## Mouse skin pericytes: MAT2A siRNA knockdown versus control siRNA

MAT2A is the enzyme that makes S-adenosylmethionine (SAM), the main methyl donor for methylation of DNA, histones, RNA and small molecules. Cultured NG2-positive pericytes from mouse skin were transfected with an siRNA against MAT2A or with a non-targeting control siRNA. Whole-cell proteins were then compared by label-free mass spectrometry.

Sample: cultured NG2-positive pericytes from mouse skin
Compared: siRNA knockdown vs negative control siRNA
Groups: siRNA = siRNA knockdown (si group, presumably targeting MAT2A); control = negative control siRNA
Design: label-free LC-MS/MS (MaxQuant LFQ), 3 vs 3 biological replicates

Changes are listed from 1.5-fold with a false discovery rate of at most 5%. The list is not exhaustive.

Of 5003 proteins tested, 170 were higher and 147 lower in “siRNA” than in “control”.

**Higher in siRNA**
gene	accession	protein_name	fold	same_direction_in
Hsd3b6	O35469	3 beta-hydroxysteroid dehydrogenase/Delta 5-->4-isomerase type 6	9.8-fold	3/3
Efnb2	P52800	Ephrin-B2	7.6-fold	3/3
Selenon	D3Z2R5	Selenoprotein N	5.3-fold	3/3
Aen	Q9CZI9	Apoptosis-enhancing nuclease	5-fold	3/3
Rsad2	Q8CBB9	S-adenosylmethionine-dependent nucleotide dehydratase RSAD2	4.7-fold	3/3
Gtf3c2	Q8BL74	General transcription factor 3C polypeptide 2	4.7-fold	3/3
Tut1	Q8R3F9	Speckle targeted PIP5K1A-regulated poly(A) polymerase	4-fold	3/3
Amd1/Amd2	P0DMN7	S-adenosylmethionine decarboxylase proenzyme 1	3.6-fold	3/3
Melk	Q61846	Maternal embryonic leucine zipper kinase	3.5-fold	3/3
Lpl	P11152	Lipoprotein lipase	3.4-fold	3/3
Fosl1	P48755	Fos-related antigen 1	3.2-fold	3/3
Slfn9	B1ARD6	Schlafen family member 9	3.1-fold	3/3
Utp25	Q8BTT6	U3 small nucleolar RNA-associated protein 25 homolog	3.1-fold	3/3
Nmes1	Q810Q5	Normal mucosa of esophagus-specific gene 1 protein	3-fold	3/3
Trmt2a	Q8BNV1	tRNA (uracil-5-)-methyltransferase homolog A	2.8-fold	3/3
Pom121	Q8K3Z9	Nuclear envelope pore membrane protein POM 121	2.8-fold	3/3
Sephs2	P97364	Selenide, water dikinase 2	2.7-fold	3/3
Nubpl	Q9CWD8	Iron-sulfur cluster transfer protein NUBPL	2.7-fold	3/3
Oasl2	Q9Z2F2	2'-5'-oligoadenylate synthase-like protein 2	2.5-fold	3/3
Lig1	P37913	DNA ligase 1	2.4-fold	3/3
Trmt61a	Q80XC2	tRNA (adenine(58)-N(1))-methyltransferase catalytic subunit TRMT61A	2.4-fold	3/3
Uhrf1	Q8VDF2	E3 ubiquitin-protein ligase UHRF1	2.4-fold	3/3
Taldo1	Q93092	Transaldolase	2.4-fold	3/3
Nqo1	Q64669	NAD(P)H dehydrogenase [quinone] 1	2.3-fold	3/3
Mul1	Q8VCM5	Mitochondrial ubiquitin ligase activator of NFKB 1	2.3-fold	3/3
Rbm47	Q91WT8	RNA-binding protein 47	2.3-fold	3/3
Cmss1	Q9CZT6	Protein CMSS1	2.3-fold	3/3
Rps6ka4	Q9Z2B9	Ribosomal protein S6 kinase alpha-4	2.3-fold	3/3
Slfn5	Q8CBA2	Schlafen family member 5	2.3-fold	3/3
Tacc3	Q9JJ11	Transforming acidic coiled-coil-containing protein 3	2.3-fold	3/3
Baz1a	O88379	Bromodomain adjacent to zinc finger domain protein 1A	2.3-fold	3/3
Ppat	Q8CIH9	Amidophosphoribosyltransferase	2.2-fold	3/3
Fn1	P11276	Fibronectin	2.2-fold	3/3
Riox2	Q8CD15	Ribosomal oxygenase 2	2.2-fold	3/3
Akr1c18	Q8K023	Aldo-keto reductase family 1 member C18	2.2-fold	3/3
Zcchc8	Q9CYA6	Zinc finger CCHC domain-containing protein 8	2.2-fold	3/3
Usp18	Q9WTV6	Ubl carboxyl-terminal hydrolase 18	2.2-fold	3/3
Fbxo22	Q78JE5	F-box only protein 22	2.1-fold	3/3
Plaur	P35456	Urokinase plasminogen activator surface receptor	2.1-fold	3/3
Ddx10	Q80Y44	Probable ATP-dependent RNA helicase DDX10	2.1-fold	3/3
Bst2	Q8R2Q8	Bone marrow stromal antigen 2	2.1-fold	3/3
Ptgs2	Q05769	Prostaglandin G/H synthase 2	2.1-fold	3/3
Tgfb1	P04202	Transforming growth factor beta-1 proprotein	2.1-fold	3/3
Cebpz	P53569	CCAAT/enhancer-binding protein zeta	2.1-fold	3/3
Ddx24	Q9ESV0	ATP-dependent RNA helicase DDX24	2.1-fold	3/3
Rtkn	Q8C6B2	Rhotekin	2.1-fold	3/3
Phc2	Q9QWH1	Polyhomeotic-like protein 2	2-fold	3/3
Morc3	F7BJB9	MORC family CW-type zinc finger protein 3	2-fold	3/3
Znhit2	Q9QY66	Zinc finger HIT domain-containing protein 2	2-fold	3/3
Aldh1a3	Q9JHW9	Retinaldehyde dehydrogenase 3	2-fold	3/3
Tor3a	Q9ER38	Torsin-3A	2-fold	3/3
Fpgs	P48760	Folylpolyglutamate synthase, mitochondrial	2-fold	3/3
Pus1	Q9WU56	Pseudouridylate synthase 1 homolog	2-fold	3/3
Rbm19	Q8R3C6	Probable RNA-binding protein 19	2-fold	3/3
Nol6	Q8R5K4	Nucleolar protein 6	1.9-fold	3/3
Rbm4/Rbm4b	Q8C7Q4	RNA-binding protein 4	1.9-fold	3/3
Slc4a4	O88343	Electrogenic sodium bicarbonate cotransporter 1	1.9-fold	3/3
Rcl1	Q9JJT0	RNA 3'-terminal phosphate cyclase-like protein	1.9-fold	3/3
Pwp2	Q8BU03	Periodic tryptophan protein 2 homolog	1.9-fold	3/3
Mcm7	Q61881	DNA replication licensing factor MCM7	1.9-fold	3/3
Prpf39	Q8K2Z2	Pre-mRNA-processing factor 39	1.8-fold	3/3
Ddx55	Q6ZPL9	ATP-dependent RNA helicase DDX55	1.8-fold	3/3
Coa7	Q921H9	Cytochrome c oxidase assembly factor 7	1.8-fold	3/3
Plpp3	Q99JY8	Phospholipid phosphatase 3	1.8-fold	3/3
Esf1	Q3V1V3	ESF1 homolog	1.8-fold	3/3
Ears2	Q9CXJ1	Nondiscriminating glutamyl-tRNA synthetase EARS2, mitochondrial	1.8-fold	3/3
Polr1a	O35134	DNA-directed RNA polymerase I subunit RPA1	1.8-fold	3/3
Ifrd1	P19182	Interferon-related developmental regulator 1	1.8-fold	3/3
Nle1	Q8VEJ4	Notchless protein homolog 1	1.8-fold	3/3
Virma	A2AIV2	Protein virilizer homolog	1.8-fold	3/3
Mak16	Q8BGS0	Protein MAK16 homolog	1.8-fold	3/3
IntS13	Q8QZV7	Integrator complex subunit 13	1.8-fold	3/3
Rex1bd	Q9CYZ6	Required for excision 1-B domain-containing protein	1.8-fold	3/3
Slc39a7	Q31125	Zinc transporter SLC39A7	1.8-fold	3/3
Abcc4	E9Q236	ATP-binding cassette sub-family C member 4	1.8-fold	3/3
Sema7a	Q9QUR8	Semaphorin-7A	1.7-fold	3/3
Sqstm1	Q64337	Sequestosome-1	1.7-fold	3/3
Trmu	Q9DAT5	Mitochondrial tRNA-specific 2-thiouridylase 1	1.7-fold	3/3
Ubtf	P25976	Nucleolar transcription factor 1	1.7-fold	3/3
Ngdn	Q9DB96	Neuroguidin	1.7-fold	3/3
Nol10	Q5RJG1	Nucleolar protein 10	1.7-fold	3/3
Rpf1	Q7TND5	Ribosome production factor 1	1.7-fold	3/3
Tbl3	Q8C4J7	Transducin beta-like protein 3	1.7-fold	3/3
Wtap	Q9ER69	Pre-mRNA-splicing regulator WTAP	1.7-fold	3/3
Shmt1	P50431	Serine hydroxymethyltransferase, cytosolic	1.7-fold	3/3
Mcm3	P25206	DNA replication licensing factor MCM3	1.7-fold	3/3
Mcm5	P49718	DNA replication licensing factor MCM5	1.7-fold	3/3
Ptrh1	Q8BW00	Probable peptidyl-tRNA hydrolase	1.7-fold	3/3
Ndufaf4	Q9D1H6	NADH dehydrogenase [ubiquinone] 1 alpha subcomplex assembly factor 4	1.7-fold	3/3
Trmt1	Q3TX08	tRNA (guanine(26)-N(2))-dimethyltransferase	1.7-fold	3/3
Mcm4	P49717	DNA replication licensing factor MCM4	1.7-fold	3/3
Sigmar1	O55242	Sigma non-opioid intracellular receptor 1	1.7-fold	3/3
Ddx52	Q8K301	Probable ATP-dependent RNA helicase DDX52	1.7-fold	3/3
Mettl16	Q9CQG2	RNA N(6)-adenosine-methyltransferase METTL16	1.7-fold	3/3
Plin2	P43883	Perilipin-2	1.7-fold	3/3
Pyhin1/Ifi214	Q8BV49	Pyrin and HIN domain-containing protein 1	1.7-fold	3/3
Blvrb	Q923D2	Flavin reductase (NADPH)	1.7-fold	3/3
Wrnip1	Q91XU0	ATPase WRNIP1	1.7-fold	3/3
Zc3h11a	Q6NZF1	Zinc finger CCCH domain-containing protein 11A	1.7-fold	3/3
Psip1	Q99JF8	PC4 and SFRS1-interacting protein	1.7-fold	3/3
Ercc6l	Q8BHK9	DNA excision repair protein ERCC-6-like	1.7-fold	3/3
Adar	Q99MU3	Double-stranded RNA-specific adenosine deaminase	1.7-fold	3/3
Ckap2	Q3V1H1	Cytoskeleton-associated protein 2	1.7-fold	3/3
Dbt	P53395	Lipoamide acyltransferase component of branched-chain alpha-keto acid dehydrogenase complex, mitochondrial	1.7-fold	3/3
Utp3	Q9JI13	Something about silencing protein 10	1.7-fold	3/3
Hck	P08103	Tyrosine-protein kinase HCK	1.7-fold	3/3
Mcm6	P97311	DNA replication licensing factor MCM6	1.7-fold	3/3
Wdr73	Q9CWR1	Integrator complex assembly factor WDR73	1.7-fold	3/3
Clpp	O88696	ATP-dependent Clp protease proteolytic subunit, mitochondrial	1.7-fold	3/3
Toe1	Q9D2E2	Target of EGR1 protein 1	1.7-fold	3/3
Rbm15	Q0VBL3	RNA-binding protein 15	1.7-fold	3/3
Cadm4	Q8R464	Cell adhesion molecule 4	1.6-fold	3/3
Oasl1	Q8VI94	2'-5'-oligoadenylate synthase-like protein 1	1.6-fold	3/3
Wdr3	Q8BHB4	WD repeat-containing protein 3	1.6-fold	3/3
Srsf4	Q8VE97	Serine/arginine-rich splicing factor 4	1.6-fold	3/3
Wdr46	Q9Z0H1	WD repeat-containing protein 46	1.6-fold	3/3
Nol9	Q3TZX8	Polynucleotide 5'-hydroxyl-kinase NOL9	1.6-fold	3/3
Tjap1	Q9DCD5	Tight junction-associated protein 1	1.6-fold	3/3
Mcm2	P97310	DNA replication licensing factor MCM2	1.6-fold	3/3
Nt5dc3	Q3UHB1	5'-nucleotidase domain-containing protein 3	1.6-fold	3/3
Hat1	Q8BY71	Histone acetyltransferase type B catalytic subunit	1.6-fold	3/3
Utp4	Q8R2N2	U3 small nucleolar RNA-associated protein 4 homolog	1.6-fold	3/3
Hdac2	P70288	Histone deacetylase 2	1.6-fold	3/3
Ncoa5	Q91W39	Nuclear receptor coactivator 5	1.6-fold	3/3
Rrm2	P11157	Ribonucleoside-diphosphate reductase subunit M2	1.6-fold	3/3
Ccdc86	Q9JJ89	Coiled-coil domain-containing protein 86	1.6-fold	3/3
Cwc22	Q8C5N3	Pre-mRNA-splicing factor CWC22 homolog	1.6-fold	3/3
Mtx1	P47802	Metaxin-1	1.6-fold	3/3
Imp3	Q921Y2	U3 small nucleolar ribonucleoprotein protein IMP3	1.6-fold	3/3
Abcd4	O89016	Lysosomal cobalamin transporter ABCD4	1.6-fold	3/3
Tmem160	Q9D938	Transmembrane protein 160	1.6-fold	3/3
Aatf	Q9JKX4	Protein AATF	1.6-fold	3/3
Utp15	Q8C7V3	U3 small nucleolar RNA-associated protein 15 homolog	1.6-fold	3/3
Noc2l	Q9WV70	Nucleolar complex protein 2 homolog	1.6-fold	3/3
Rrp7a	Q9D1C9	Ribosomal RNA-processing protein 7 homolog A	1.6-fold	3/3
Elac2	Q80Y81	Zinc phosphodiesterase ELAC protein 2	1.6-fold	3/3
Ogfod1	Q3U0K8	Prolyl 3-hydroxylase OGFOD1	1.6-fold	3/3
Nrcam	Q810U4	Neuronal cell adhesion molecule	1.6-fold	3/3
Timm10b	Q9WV96	Mitochondrial import inner membrane translocase subunit Tim10 B	1.6-fold	3/3
Sco1	Q5SUC9	Protein SCO1 homolog, mitochondrial	1.6-fold	3/3
Runx2	Q08775	Runt-related transcription factor 2	1.6-fold	3/3
Akap1	O08715	A-kinase anchor protein 1, mitochondrial	1.6-fold	3/3
Ddx20	Q9JJY4	Probable ATP-dependent RNA helicase DDX20	1.6-fold	3/3
Mphosph10	Q810V0	U3 small nucleolar ribonucleoprotein protein MPP10	1.6-fold	3/3
Cwf19l1	Q8CI33	CWF19-like protein 1	1.6-fold	3/3
Nasp	Q99MD9	Nuclear autoantigenic sperm protein	1.5-fold	3/3
Rpf2	Q9JJ80	Ribosome production factor 2 homolog	1.5-fold	3/3
Ddx47	Q9CWX9	Probable ATP-dependent RNA helicase DDX47	1.5-fold	3/3
Trip13	Q3UA06	Pachytene checkpoint protein 2 homolog	1.5-fold	3/3
Ivl	P48997	Involucrin	1.5-fold	3/3
Trim30a	P15533	Tripartite motif-containing protein 30A	1.5-fold	3/3
Pdcd11	Q6NS46	Protein RRP5 homolog	1.5-fold	3/3
Zfp36l2	P23949	mRNA decay activator protein ZFP36L2	1.5-fold	3/3
Anln	Q8K298	Anillin	1.5-fold	3/3
Prdx1	P35700	Peroxiredoxin-1	1.5-fold	3/3
Abcb1b/Abcb1a	P06795	ATP-dependent translocase ABCB1	1.5-fold	3/3
Nop16	Q9CPT5	Nucleolar protein 16	1.5-fold	3/3
Usp25	P57080	Ubiquitin carboxyl-terminal hydrolase 25	1.5-fold	3/3
Mfn1	Q811U4	Mitofusin-1	1.5-fold	3/3
Q5EBG8	Q5EBG8	Uncharacterized protein C1orf50 homolog	1.5-fold	3/3
Noc3l	Q8VI84	Nucleolar complex protein 3 homolog	1.5-fold	3/3
Exog	Q8C163	Nuclease EXOG, mitochondrial	1.5-fold	3/3
Utp18	Q5SSI6	U3 small nucleolar RNA-associated protein 18 homolog	1.5-fold	3/3
Hgh1	Q8C3I8	Protein HGH1 homolog	1.5-fold	3/3
Uck2	Q99PM9	Uridine-cytidine kinase 2	1.5-fold	3/3
Oxsm	Q9D404	3-oxoacyl-[acyl-carrier-protein] synthase, mitochondrial	1.5-fold	3/3
Utp20	Q5XG71	Small subunit processome component 20 homolog	1.5-fold	3/3
Tmem11	Q8BK08	Transmembrane protein 11, mitochondrial	1.5-fold	3/3
Znf622	Q91VY9	Cytoplasmic 60S subunit biogenesis factor ZNF622	1.5-fold	3/3

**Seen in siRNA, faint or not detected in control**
gene	accession	protein	replicates_detected
Selenos	Q9BCZ4	Selenoprotein S	3/3

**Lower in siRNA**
symbol	accession	name	fold	same_direction_in
Arln	Q99M08	Sarcoplasmic/endoplasmic reticulum calcium ATPase regulator ARLN	12-fold	3/3
Setd7	Q8VHL1	Histone-lysine N-methyltransferase SETD7	10-fold	3/3
Mcl1	P97287	Induced myeloid leukemia cell differentiation protein Mcl-1 homolog	9-fold	3/3
Gamt	O35969	Guanidinoacetate N-methyltransferase	6.4-fold	3/3
Ppl	Q9R269	Periplakin	4.5-fold	3/3
Upk3b	Q80YF6	Uroplakin-3b	4.4-fold	3/3
Col1a1	P11087	Collagen alpha-1(I) chain	4.1-fold	3/3
Sod3	O09164	Extracellular superoxide dismutase [Cu-Zn]	4-fold	3/3
Pi15	Q8BS03	Peptidase inhibitor 15	3.9-fold	3/3
Cdk6	Q64261	Cyclin-dependent kinase 6	3.5-fold	3/3
Cst3	P21460	Cystatin-C	3.5-fold	3/3
Mat2a	Q3THS6	S-adenosylmethionine synthase isoform type-2	3.4-fold	3/3
Fbln5	Q9WVH9	Fibulin-5	3.3-fold	2/2
Efemp1	Q8BPB5	EGF-containing fibulin-like extracellular matrix protein 1	3.1-fold	3/3
Col1a2	Q01149	Collagen alpha-2(I) chain	3.1-fold	3/3
Ctsf	Q9R013	Cathepsin F	3.1-fold	3/3
Ubac1	Q8VDI7	Ubiquitin-associated domain-containing protein 1	3-fold	3/3
Ces2c/Ces2e	Q91WG0	Acylcarnitine hydrolase	3-fold	3/3
Il6st	Q00560	Interleukin-6 receptor subunit beta	2.8-fold	3/3
Tgfbr2	Q62312	TGF-beta receptor type-2	2.8-fold	3/3
Tns2	Q8CGB6	Tensin-2	2.8-fold	3/3
C1qtnf5	Q8K479	Complement C1q tumor necrosis factor-related protein 5	2.7-fold	3/3
Msln	Q61468	Mesothelin	2.7-fold	3/3
Pdgfra	P26618	Platelet-derived growth factor receptor alpha	2.7-fold	3/3
Nnmt	O55239	Nicotinamide N-methyltransferase	2.7-fold	3/3
Rnaset2b/Rnaset2a	C0HKG6	Ribonuclease T2-B	2.5-fold	3/3
Pcolce	Q61398	Procollagen C-endopeptidase enhancer 1	2.5-fold	3/3
Ccnd3	P30282	G1/S-specific cyclin-D3	2.4-fold	3/3
Ccdc124	Q9D8X2	Coiled-coil domain-containing protein 124	2.4-fold	3/3
Npr2	Q6VVW5	Atrial natriuretic peptide receptor 2	2.4-fold	3/3
Ntmt1	Q8R2U4	N-terminal Xaa-Pro-Lys N-methyltransferase 1	2.4-fold	3/3
Lama2	Q60675	Laminin subunit alpha-2	2.4-fold	3/3
Mat2b	Q99LB6	Methionine adenosyltransferase 2 subunit beta	2.4-fold	3/3
Ggh	Q9Z0L8	Gamma-glutamyl hydrolase	2.3-fold	3/3
Tmem119	Q8R138	Transmembrane protein 119	2.3-fold	3/3
Col5a1	O88207	Collagen alpha-1(V) chain	2.3-fold	3/3
Smyd2	Q8R5A0	N-lysine methyltransferase SMYD2	2.3-fold	3/3
Mt1	P02802	Metallothionein-1	2.3-fold	3/3
Ext2	P70428	Exostosin-2	2.2-fold	3/3
Necap1	Q9CR95	Adaptin ear-binding coat-associated protein 1	2.2-fold	3/3
Mt2	P02798	Metallothionein-2	2.2-fold	3/3
Arhgef25	Q9CWR0	Rho guanine nucleotide exchange factor 25	2.2-fold	3/3
Sfrp1	Q8C4U3	Secreted frizzled-related protein 1	2.1-fold	3/3
Gas6	Q61592	Growth arrest-specific protein 6	2.1-fold	2/2
Ppt1	O88531	Palmitoyl-protein thioesterase 1	2.1-fold	3/3
Smpd1	Q04519	Sphingomyelin phosphodiesterase	2.1-fold	3/3
Smpdl3a	P70158	Cyclic GMP-AMP phosphodiesterase SMPDL3A	2.1-fold	3/3
Igfbp7	Q61581	Insulin-like growth factor-binding protein 7	2.1-fold	3/3
Ly6c1/Ly6c2	P0CW02	Lymphocyte antigen 6C1	2-fold	3/3
Upk1b	Q9Z2C6	Uroplakin-1b	2-fold	3/3
Ddr2	Q62371	Discoidin domain-containing receptor 2	2-fold	3/3
Susd2	Q9DBX3	Sushi domain-containing protein 2	2-fold	3/3
Col11a1	Q61245	Collagen alpha-1(XI) chain	2-fold	3/3
Lamb2	Q61292	Laminin subunit beta-2	2-fold	3/3
Serpina3n/Serpina3m	Q91WP6	Serine protease inhibitor A3N	1.9-fold	3/3
Itga11	P61622	Integrin alpha-11	1.9-fold	3/3
Sparc	P07214	SPARC	1.9-fold	3/3
Cercam	A3KGW5	Inactive glycosyltransferase 25 family member 3	1.9-fold	3/3
Tmem59	Q9QY73	Transmembrane protein 59	1.9-fold	3/3
Aqp1	Q02013	Aquaporin-1	1.9-fold	3/3
Fads2	Q9Z0R9	Acyl-CoA 6-desaturase	1.9-fold	3/3
Tbc1d13	Q8R3D1	TBC1 domain family member 13	1.9-fold	3/3
Minpp1	Q9Z2L6	Multiple inositol polyphosphate phosphatase 1	1.9-fold	3/3
Ugcg	O88693	Ceramide glucosyltransferase	1.9-fold	3/3
Serping1	P97290	Plasma protease C1 inhibitor	1.8-fold	3/3
Col3a1	P08121	Collagen alpha-1(III) chain	1.8-fold	3/3
Tmbim6	Q9D2C7	Bax inhibitor 1	1.8-fold	3/3
Mfge8	P21956	Lactadherin	1.8-fold	3/3
Fbxw8	Q8BIA4	F-box/WD repeat-containing protein 8	1.8-fold	3/3
Map2k7	Q8CE90	Dual specificity mitogen-activated protein kinase kinase 7	1.8-fold	3/3
Elp2	Q91WG4	Elongator complex protein 2	1.8-fold	3/3
Enpp5	Q9EQG7	Ectonucleotide pyrophosphatase/phosphodiesterase family member 5	1.8-fold	3/3
Serpinf1	P97298	Pigment epithelium-derived factor	1.8-fold	3/3
Q8C3W1	Q8C3W1	Uncharacterized protein C1orf198 homolog	1.8-fold	3/3
Ecm1	Q61508	Extracellular matrix protein 1	1.8-fold	3/3
Plod2	Q9R0B9	Procollagen-lysine,2-oxoglutarate 5-dioxygenase 2	1.8-fold	3/3
Grn	P28798	Progranulin	1.7-fold	3/3
Cd81	P35762	CD81 antigen	1.7-fold	3/3
Pawr	Q925B0	PRKC apoptosis WT1 regulator protein	1.7-fold	3/3
Cpe	Q00493	Carboxypeptidase E	1.7-fold	3/3
Fhod1	Q6P9Q4	FH1/FH2 domain-containing protein 1	1.7-fold	3/3
Slit3	Q9WVB4	Slit homolog 3 protein	1.7-fold	3/3
Serpine2	Q07235	Glia-derived nexin	1.7-fold	3/3
Pycard	Q9EPB4	Apoptosis-associated speck-like protein containing a CARD	1.7-fold	3/3
Aldoc	P05063	Fructose-bisphosphate aldolase C	1.7-fold	3/3
Fmo3	P97501	Flavin-containing monooxygenase 3	1.7-fold	3/3
App	P12023	Amyloid-beta precursor protein	1.7-fold	3/3
Prelp	Q9JK53	Prolargin	1.7-fold	3/3
Ubr3	Q5U430	E3 ubiquitin-protein ligase UBR3	1.7-fold	3/3
H1-3	P43277	Histone H1.3	1.7-fold	3/3
Reck	Q9Z0J1	Reversion-inducing cysteine-rich protein with Kazal motifs	1.7-fold	3/3
Slc7a1	Q09143	High affinity cationic amino acid transporter 1	1.7-fold	3/3
Ahcyl1	Q80SW1	S-adenosylhomocysteine hydrolase-like protein 1	1.7-fold	3/3
Ctsl	P06797	Procathepsin L	1.7-fold	3/3
Ctsk	P55097	Cathepsin K	1.7-fold	3/3
Loxl2	P58022	Lysyl oxidase homolog 2	1.7-fold	3/3
L3hypdh	Q9CXA2	Trans-L-3-hydroxyproline dehydratase	1.7-fold	3/3
Shc1	P98083	SHC-transforming protein 1	1.7-fold	3/3
Aldh1a1	P24549	Aldehyde dehydrogenase 1A1	1.7-fold	3/3
Sdf4	Q61112	45 kDa calcium-binding protein	1.7-fold	3/3
Glrx	Q9QUH0	Glutaredoxin-1	1.6-fold	3/3
Timp2	P25785	Metalloproteinase inhibitor 2	1.6-fold	3/3
Tnfaip2	Q61333	Tumor necrosis factor alpha-induced protein 2	1.6-fold	3/3
Kif1a	P33173	Kinesin-like protein KIF1A	1.6-fold	3/3
Mapkapk2	P49138	MAP kinase-activated protein kinase 2	1.6-fold	3/3
Rftn1	Q6A0D4	Raftlin	1.6-fold	3/3
Man1b1	A2AJ15	Endoplasmic reticulum mannosyl-oligosaccharide 1,2-alpha-mannosidase	1.6-fold	3/3
Lamc1	P02468	Laminin subunit gamma-1	1.6-fold	3/3
Lgals9	O08573	Galectin-9	1.6-fold	3/3
Grcc10	O35127	Protein C10	1.6-fold	3/3
Col28a1	Q2UY11	Collagen alpha-1(XXVIII) chain	1.6-fold	3/3
Pacs2	Q3V3Q7	Phosphofurin acidic cluster sorting protein 2	1.6-fold	3/3
Lipa	Q9Z0M5	Lysosomal acid lipase/cholesteryl ester hydrolase	1.6-fold	3/3
Itm2c	Q91VK4	Integral membrane protein 2C	1.6-fold	3/3
Ccdc80	Q8R2G6	Coiled-coil domain-containing protein 80	1.6-fold	3/3
Plod1	Q9R0E2	Procollagen-lysine,2-oxoglutarate 5-dioxygenase 1	1.6-fold	3/3
Aspscr1	Q8VBT9	Tether containing UBX domain for GLUT4	1.6-fold	3/3
Aldh1l1	Q8R0Y6	Cytosolic 10-formyltetrahydrofolate dehydrogenase	1.6-fold	3/3
Wls	Q6DID7	Protein wntless homolog	1.6-fold	3/3
Daam2	Q80U19	Disheveled-associated activator of morphogenesis 2	1.6-fold	3/3
Hmgcs1	Q8JZK9	Hydroxymethylglutaryl-CoA synthase, cytoplasmic	1.6-fold	3/3
Fstl1	Q62356	Follistatin-related protein 1	1.6-fold	3/3
Cdc42ep1	Q91W92	Cdc42 effector protein 1	1.6-fold	3/3
Camsap1	A2AHC3	Calmodulin-regulated spectrin-associated protein 1	1.6-fold	3/3
Acp5	Q05117	Tartrate-resistant acid phosphatase type 5	1.6-fold	3/3
Cyth3	O08967	Cytohesin-3	1.6-fold	3/3
Col12a1	Q60847	Collagen alpha-1(XII) chain	1.6-fold	3/3
Nid2	O88322	Nidogen-2	1.6-fold	3/3
Ephb2	P54763	Ephrin type-B receptor 2	1.5-fold	3/3
Stk25	Q9Z2W1	Serine/threonine-protein kinase 25	1.5-fold	3/3
Galnt17	Q7TT15	Polypeptide N-acetylgalactosaminyltransferase 17	1.5-fold	3/3
Man2b2	O54782	Epididymis-specific alpha-mannosidase	1.5-fold	3/3
Vps26c	O35075	Vacuolar protein sorting-associated protein 26C	1.5-fold	3/3
P3h4	Q8K2B0	Endoplasmic reticulum protein SC65	1.5-fold	3/3
Acy3	Q91XE4	N-acyl-aromatic-L-amino acid amidohydrolase (carboxylate-forming)	1.5-fold	3/3
Rabgap1l	A6H6A9	Rab GTPase-activating protein 1-like	1.5-fold	3/3
Chmp5	Q9D7S9	Charged multivesicular body protein 5	1.5-fold	3/3
Hspb6	Q5EBG6	Heat shock protein beta-6	1.5-fold	3/3
Tecr	Q9CY27	Very-long-chain enoyl-CoA reductase	1.5-fold	3/3
Nek9	Q8K1R7	Serine/threonine-protein kinase Nek9	1.5-fold	3/3
Ykt6	Q9CQW1	Synaptobrevin homolog YKT6	1.5-fold	3/3
Smim1	P0C8K7	Small integral membrane protein 1	1.5-fold	3/3
Tmem176b	Q9R1Q6	Transmembrane protein 176B	1.5-fold	3/3
Uckl1	Q91YL3	Uridine-cytidine kinase-like 1	1.5-fold	3/3
Lgals3bp	Q07797	Galectin-3-binding protein	1.5-fold	3/3
Lrrn4	P59383	Leucine-rich repeat neuronal protein 4	1.5-fold	3/3
Lama4	P97927	Laminin subunit alpha-4	1.5-fold	3/3

MAT2A itself falls about 3.4-fold, which confirms the knockdown. Related enzymes respond as well: SAM decarboxylase (Amd1) rises, while the SAM-consuming methyltransferases Gamt and Nnmt fall. Type I collagens, other matrix proteins and Pdgfra are lower, and interferon-stimulated proteins such as Rsad2, Oasl2 and schlafens are higher. The mesothelial markers mesothelin and uroplakin-3b also drop, which may reflect differences in cell composition of the primary culture as well as direct effects of the knockdown.